## Arabidopsis thaliana Pentatricopeptide repeat-containing protein At4g30825, chloroplastic (At4g30825)

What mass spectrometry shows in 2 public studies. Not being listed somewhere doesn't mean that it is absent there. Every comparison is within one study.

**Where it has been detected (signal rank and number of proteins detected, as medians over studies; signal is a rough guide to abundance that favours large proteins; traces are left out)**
- whole plant: rank 6800 of 10000 (1 study)

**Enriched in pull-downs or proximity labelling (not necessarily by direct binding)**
- anti-GFP pull-downs from leaves of adult Arabidopsis thaliana plants inoculated with Pseudomonas syringae pv. tomato DC3000 hrcC-; YFP-RH3 pull-down vs untransformed control, Pst DC3000 hrcC- inoculated: quantified only in RH3 hrcC- (n=3)
- anti-GFP pull-downs from leaves of adult Arabidopsis thaliana plants inoculated with Pseudomonas syringae pv. tomato DC3000 (HopZ1a); YFP-RH3 pull-down vs untransformed control, Pst DC3000 (HopZ1a) inoculated: quantified only in RH3 HopZ1a (n=3)